== Gallus gallus CLCN7 (Chloride channel protein) ==

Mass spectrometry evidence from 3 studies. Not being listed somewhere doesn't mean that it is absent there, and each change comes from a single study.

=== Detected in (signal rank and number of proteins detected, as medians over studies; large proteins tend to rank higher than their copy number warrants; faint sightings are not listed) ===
- bursa of Fabricius (Gallus gallus with Reticuloendotheliosis virus): no. 3800 of 5600 (1 study)

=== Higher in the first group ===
- day 15 vs day 1 of chondrogenic culture, in chondrogenic micromass cultures from chicken embryonic limb bud chondroprogenitor cells: 1.9× (n=3)

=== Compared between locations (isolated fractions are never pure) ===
- migrasomes (collagen) vs cell body, in Gallus gallus embryo cells: 2.4× higher (n=3)